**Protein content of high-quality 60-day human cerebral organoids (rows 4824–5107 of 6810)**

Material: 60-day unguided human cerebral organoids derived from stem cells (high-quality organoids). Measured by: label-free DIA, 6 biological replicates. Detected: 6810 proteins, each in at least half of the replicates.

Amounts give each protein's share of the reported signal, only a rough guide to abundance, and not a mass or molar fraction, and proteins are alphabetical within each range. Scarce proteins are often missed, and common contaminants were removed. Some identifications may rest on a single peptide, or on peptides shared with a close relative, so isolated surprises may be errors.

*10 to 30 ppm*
Acyl-CoA dehydrogenase family member 10 (ACAD10); Adenylate cyclase type 2 (ADCY2); Protein argonaute-3 (AGO3); 1-acyl-sn-glycerol-3-phosphate acyltransferase epsilon (AGPAT5); Transcription factor Gibbin (AHDC1); RAC-beta serine/threonine-protein kinase (AKT2); RAC-gamma serine/threonine-protein kinase (AKT3); Chitobiosyldiphosphodolichol beta-mannosyltransferase (ALG1); AP-1 complex subunit sigma-2 (AP1S2); Apolipoprotein L2 (APOL2); Aprataxin (APTX); Brefeldin A-inhibited guanine nucleotide-exchange protein 2 (ARFGEF2); Arfaptin-2 (ARFIP2); Arginase-2, mitochondrial (ARG2); Rho GTPase-activating protein 12 (ARHGAP12); Rho GTPase-activating protein 39 (ARHGAP39); Rho guanine nucleotide exchange factor 10 (ARHGEF10); AT-rich interactive domain-containing protein 4B (ARID4B); ADP-ribosylation factor-like protein 6 (ARL6); Armadillo repeat-containing protein 1 (ARMC1); Actin-related protein 2/3 complex subunit 1B (ARPC1B); Cyclic AMP-dependent transcription factor ATF-2 (ATF2); Autophagy-related protein 16-1 (ATG16L1).
BLOC-1-related complex subunit 7 (BORCS7); BRCA1-associated protein (BRAP); BUD13 homolog (BUD13); 18S rRNA (guanine-N(7))-methyltransferase (BUD23); C2 calcium-dependent domain-containing protein 4C (C2CD4C); UPF0461 protein C5orf24 (C5orf24); CDK2-associated and cullin domain-containing protein 1 (CACUL1); Cell adhesion molecule 2 (CADM2); Calmodulin-regulated spectrin-associated protein 2 (CAMSAP2); 3-oxoacyl-[acyl-carrier-protein] reductase (CBR4); Cystathionine beta-synthase (CBS); Thyroid transcription factor 1-associated protein 26 (CCDC59); Coiled-coil domain-containing protein 9 (CCDC9); Cerebral cavernous malformations 2 protein (CCM2); CD81 antigen (CD81); CDC42 small effector protein 2 (CDC42SE2); CDKN2AIP N-terminal-like protein (CDKN2AIPNL); Cadherin EGF LAG seven-pass G-type receptor 2 (CELSR2); Centrosomal protein of 131 kDa (CEP131); Centrin-3 (CETN3); Cingulin-like protein 1 (CGNL1); Chromodomain-helicase-DNA-binding protein 1 (CHD1); Neural cell adhesion molecule L1-like protein (CHL1).
Charged multivesicular body protein 4a (CHMP4A); Charged multivesicular body protein 7 (CHMP7); Carbohydrate sulfotransferase 14 (CHST14); Chromosome transmission fidelity protein 18 homolog (CHTF18); Claudin-1 (CLDN1); Clathrin light chain A (CLTA); Cytochrome c oxidase assembly factor 1 homolog (COA1); Conserved oligomeric Golgi complex subunit 1 (COG1); Collagen alpha-1(XIV) chain (COL14A1); Collagen alpha-2(I) chain (COL1A2); Collagen alpha-1(V) chain (COL5A1); Ubiquinone biosynthesis O-methyltransferase, mitochondrial (COQ3); Cytochrome c oxidase assembly protein COX20, mitochondrial (COX20); Alpha-crystallin B chain (CRYAB); CBP80/20-dependent translation initiation factor (CTIF); CUE domain-containing protein 1 (CUEDC1); CUE domain-containing protein 2 (CUEDC2); DDB1- and CUL4-associated factor 13 (DCAF13); Epithelial discoidin domain-containing receptor 1 (DDR1); ATP-dependent RNA helicase DDX51 (DDX51); Derlin-2 (DERL2); Diacylglycerol kinase zeta (DGKZ); Putative pre-mRNA-splicing factor ATP-dependent RNA helicase DHX32 (DHX32).
Divergent protein kinase domain 1B (DIPK1B); Disks large homolog 2 (DLG2); Dynein axonemal assembly factor 3 (DNAAF3); DNA (cytosine-5)-methyltransferase 3B (DNMT3B); Inactive dipeptidyl peptidase 10 (DPP10); Dual specificity protein phosphatase 12 (DUSP12); Cytoplasmic dynein 2 light intermediate chain 1 (DYNC2LI1); Dual specificity tyrosine-phosphorylation-regulated kinase 1A (DYRK1A); Selenocysteine-specific elongation factor (EEFSEC); EH domain-binding protein 1 (EHBP1); EMILIN-1 (EMILIN1); Ephrin type-B receptor 4 (EPHB4); General transcription and DNA repair factor IIH helicase subunit XPD (ERCC2); General transcription and DNA repair factor IIH helicase/translocase subunit XPB (ERCC3); Junctional adhesion molecule A (F11R); Fas apoptotic inhibitory molecule 1 (FAIM); Protein FAM8A1 (FAM8A1); F-box only protein 44 (FBXO44); F-box only protein 7 (FBXO7); F-box/WD repeat-containing protein 8 (FBXW8); Folliculin (FLCN); Leucine-rich repeat transmembrane protein FLRT2 (FLRT2); Forkhead box protein O3 (FOXO3).
Fucose-1-phosphate guanylyltransferase (FPGT); FXYD domain-containing ion transport regulator 6 (FXYD6); Gem-associated protein 2 (GEMIN2); Ribosome-releasing factor 2, mitochondrial (GFM2); Geranylgeranyl pyrophosphate synthase (GGPS1); DNA replication complex GINS protein SLD5 (GINS4); Beta-galactosidase-1-like protein 2 (GLB1L2); Nucleolar GTP-binding protein 2 (GNL2); Histone H3.3 (H3-3A); HLA class I histocompatibility antigen, B alpha chain (HLA-B); Porphobilinogen deaminase (HMBS); HMG domain-containing protein 4 (HMGXB4); Homer protein homolog 3 (HOMER3); 3-keto-steroid reductase/17-beta-hydroxysteroid dehydrogenase 7 (HSD17B7); Heat shock 70 kDa protein 1-like (HSPA1L); Hyccin (HYCC1); Little elongation complex subunit 2 (ICE2); Iduronate 2-sulfatase (IDS); Interferon-induced transmembrane protein 3 (IFITM3); Intraflagellar transport protein 20 homolog (IFT20); Intraflagellar transport protein 43 homolog (IFT43); Ras GTPase-activating-like protein IQGAP3 (IQGAP3); Integral membrane protein 2C (ITM2C).
Keratinocyte-associated transmembrane protein 2 (KCT2); BTB/POZ domain-containing protein KCTD17 (KCTD17); Lysine-specific demethylase 4A (KDM4A); Kinesin-like protein KIF20A (KIF20A); Kinesin-like protein KIF2C (KIF2C); Kelch-like protein 25 (KLHL25); Trans-3-hydroxy-L-proline dehydratase (L3HYPDH); Beta-1,3-N-acetylglucosaminyltransferase lunatic fringe (LFNG); Lysosomal cobalamin transport escort protein LMBD1 (LMBRD1); Leucine-rich repeat-containing protein 41 (LRRC41); Volume-regulated anion channel subunit LRRC8A (LRRC8A); Endoplasmic reticulum mannosyl-oligosaccharide 1,2-alpha-mannosidase (MAN1B1); Alpha-mannosidase 2x (MAN2A2); Mitogen-activated protein kinase kinase kinase kinase 3 (MAP4K3); Membrane-bound glycerophospholipid O-acyltransferase 2 (MBOAT2); Cell surface glycoprotein MUC18 (MCAM); Mini-chromosome maintenance complex-binding protein (MCMBP); Mediator of RNA polymerase II transcription subunit 12 (MED12); Mediator of RNA polymerase II transcription subunit 14 (MED14); Mediator of RNA polymerase II transcription subunit 24 (MED24); Mediator of RNA polymerase II transcription subunit 27 (MED27); rRNA N(6)-adenosine-methyltransferase METTL5 (METTL5); Methylated-DNA--protein-cysteine methyltransferase (MGMT).
Ubiquitin carboxyl-terminal hydrolase MINDY-1 (MINDY1); ER membrane protein complex subunit 5 (MMGT1); Matrix metalloproteinase-15 (MMP15); Motile sperm domain-containing protein 2 (MOSPD2); M-phase phosphoprotein 6 (MPHOSPH6); Large ribosomal subunit protein mL51 (MRPL51); Small ribosomal subunit protein uS3m (MRPS24); Metastasis-associated protein MTA3 (MTA3); 5-formyltetrahydrofolate cyclo-ligase (MTHFS); Unconventional myosin-Ie (MYO1E); NAC-alpha domain-containing protein 1 (NACAD); Nuclear receptor corepressor 1 (NCOR1); NADH dehydrogenase [ubiquinone] 1 beta subcomplex subunit 7 (NDUFB7); Neuronal growth regulator 1 (NEGR1); Ribosome quality control complex subunit NEMF (NEMF); Merlin (NF2); NF-kappa-B inhibitor beta (NFKBIB); NK-tumor recognition protein (NKTR); Neuroligin-3 (NLGN3); Nuclear receptor subfamily 2 group F member 6 (NR2F6); Neuropilin-1 (NRP1); Non-structural maintenance of chromosomes element 1 homolog (NSMCE1); Nucleotide triphosphate diphosphatase NUDT15 (NUDT15).
Protein odr-4 homolog (ODR4); Origin recognition complex subunit 2 (ORC2); ORM1-like protein 3 (ORMDL3); Presenilin-associated rhomboid-like protein, mitochondrial (PARL); Procollagen C-endopeptidase enhancer 1 (PCOLCE); Programmed cell death protein 2 (PDCD2); p53 and DNA damage-regulated protein 1 (PDRG1); Prefoldin subunit 5 (PFDN5); Protein-glucosylgalactosylhydroxylysine glucosidase (PGGHG); E3 ubiquitin-protein ligase Praja-2 (PJA2); cAMP-dependent protein kinase inhibitor alpha (PKIA); 1-phosphatidylinositol 4,5-bisphosphate phosphodiesterase beta-1 (PLCB1); Polyisoprenoid diphosphate/phosphate phosphohydrolase PLPP6 (PLPP6); Plexin-C1 (PLXNC1); Arginine/serine-rich protein PNISR (PNISR); Paraneoplastic antigen Ma1 (PNMA1); Paraneoplastic antigen Ma2 (PNMA2); Podocalyxin-like protein 2 (PODXL2); DNA-directed RNA polymerase III subunit RPC1 (POLR3A); DNA-directed RNA polymerase III subunit RPC5 (POLR3E); POU domain, class 3, transcription factor 3 (POU3F3); Protein regulator of cytokinesis 1 (PRC1); Histone-lysine N-methyltransferase PRDM16 (PRDM16).
Phosphatidylinositol 3,4,5-trisphosphate-dependent Rac exchanger 1 protein (PREX1); 5'-AMP-activated protein kinase subunit beta-2 (PRKAB2); Protein kinase C zeta type (PRKCZ); Serine/threonine-protein kinase D2 (PRKD2); Serine/threonine-protein kinase D3 (PRKD3); Protein arginine N-methyltransferase 9 (PRMT9); Prominin-1 (PROM1); Proteasome assembly chaperone 3 (PSMG3); Polypyrimidine tract-binding protein 3 (PTBP3); Prostate tumor-overexpressed gene 1 protein (PTOV1); Receptor-type tyrosine-protein phosphatase kappa (PTPRK); Paxillin (PXN); Pygopus homolog 2 (PYGO2); Queuine tRNA-ribosyltransferase accessory subunit 2 (QTRT2); Ras-related protein Rab-30 (RAB30); Ras-related protein Rab-32 (RAB32); Rab GTPase-activating protein 1-like (RABGAP1L); Rac GTPase-activating protein 1 (RACGAP1); Ras-associated and pleckstrin homology domains-containing protein 1 (RAPH1); Probable RNA-binding protein 19 (RBM19); RNA-binding motif protein, X-linked 2 (RBMX2); Roquin-2 (RC3H2); Refilin-B (RFLNB).
RAD50-interacting protein 1 (RINT1); Ribosomal protein S6 kinase beta-1 (RPS6KB1); Ras-related GTP-binding protein B (RRAGB); RRP12-like protein (RRP12); Ribosomal RNA-processing protein 7 homolog A (RRP7A); RING finger and SPRY domain-containing protein 1 (RSPRY1); Serine/Arginine-related protein 53 (RSRC1); NAD(P)H oxidoreductase RTN4IP1, mitochondrial (RTN4IP1); Sarcosine dehydrogenase, mitochondrial (SARDH); Secretory carrier-associated membrane protein 5 (SCAMP5); Secretogranin-2 (SCG2); Syndecan-3 (SDC3); Semaphorin-6A (SEMA6A); O-phosphoseryl-tRNA(Sec) selenium transferase (SEPSECS); Secretion-regulating guanine nucleotide exchange factor (SERGEF); Pigment epithelium-derived factor (SERPINF1); S-phase kinase-associated protein 2 (SKP2); Monocarboxylate transporter 8 (SLC16A2); Excitatory amino acid transporter 2 (SLC1A2); Solute carrier family 35 member E1 (SLC35E1); Clathrin coat assembly protein AP180 (SNAP91); Sorting nexin-15 (SNX15); Spermatogenesis-associated protein 20 (SPATA20).
StAR-related lipid transfer protein 7, mitochondrial (STARD7); Signal transducer and activator of transcription 2 (STAT2); Stonin-2 (STON2); Syntaxin-1A (STX1A); Synaptotagmin-11 (SYT11); Transcriptional adapter 3 (TADA3); TBC1 domain family member 4 (TBC1D4); TBC1 domain family member 5 (TBC1D5); Tubulin-specific chaperone cofactor E-like protein (TBCEL); Tudor domain-containing protein 3 (TDRD3); Tudor domain-containing protein 7 (TDRD7); Teneurin-2 (TENM2); Thiamine-triphosphatase (THTPA); Complex I assembly factor TIMMDC1, mitochondrial (TIMMDC1); Transmembrane and coiled-coil domains protein 1 (TMCC1); Transmembrane protein 201 (TMEM201); Transmembrane protein 41B (TMEM41B); Transmembrane protein 87A (TMEM87A); TOM1-like protein 2 (TOM1L2); Translocating chain-associated membrane protein 1 (TRAM1); Trafficking protein particle complex subunit 2 (TRAPPC2); Trafficking protein particle complex subunit 8 (TRAPPC8); Pro-thyrotropin-releasing hormone (TRH).
E3 ubiquitin-protein ligase TRIM36 (TRIM36); E3 ubiquitin-protein ligase TRIM41 (TRIM41); Tetratricopeptide repeat protein 7B (TTC7B); Ubiquitin-conjugating enzyme E2 B (UBE2B); Ubiquitin-conjugating enzyme E2 C (UBE2C); Ubiquitin-conjugating enzyme E2 Z (UBE2Z); UDP-glucose:glycoprotein glucosyltransferase 2 (UGGT2); Vesicle transport protein USE1 (USE1); Ubiquitin carboxyl-terminal hydrolase 3 (USP3); Vacuolar protein sorting-associated protein 37B (VPS37B); Vacuolar protein sorting-associated protein 41 homolog (VPS41); Wings apart-like protein homolog (WAPL); Tryptophan--tRNA ligase, mitochondrial (WARS2); WD repeat and HMG-box DNA-binding protein 1 (WDHD1); WD repeat-containing protein 46 (WDR46); WD repeat-containing protein 7 (WDR7); WD repeat-containing protein 74 (WDR74); Serine/threonine-protein kinase WNK3 (WNK3); Protein Wnt-7b (WNT7B); Bifunctional 3'-5' exonuclease/ATP-dependent helicase WRN (WRN); DNA repair protein XRCC4 (XRCC4); Protein YIF1B (YIF1B); Protein yippee-like 5 (YPEL5).
Zinc finger CCCH-type antiviral protein 1-like (ZC3HAV1L); Zinc finger homeobox protein 3 (ZFHX3); mRNA decay activator protein ZFP36L2 (ZFP36L2); Zinc finger protein 148 (ZNF148); Zinc finger protein 280C (ZNF280C); Zinc finger protein 318 (ZNF318); Zinc finger protein 629 (ZNF629); Zinc finger SWIM domain-containing protein 8 (ZSWIM8).